## Cer 18:0;O3/23:0;O

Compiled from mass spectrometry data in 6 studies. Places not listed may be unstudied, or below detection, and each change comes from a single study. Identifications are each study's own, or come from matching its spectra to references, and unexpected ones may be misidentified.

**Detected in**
• skeletal muscle (Danio rerio): 1 study
• latex (Hevea brasiliensis): 1 study
• latex (Hevea guianensis): 1 study
• latex (Hevea pauciflora): 1 study
• latex (Hevea spruceana): 1 study
• bone (Homo sapiens): 1 study
• intestinal lumen (Homo sapiens): 1 study
• stool (Homo sapiens): 1 study
• feces (Mus musculus): 1 study

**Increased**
• lauric acid-rich diet vs normal chow, both with vehicle — plasma of female mice with experimental autoimmune encephalomyelitis — 1.6× (n=9)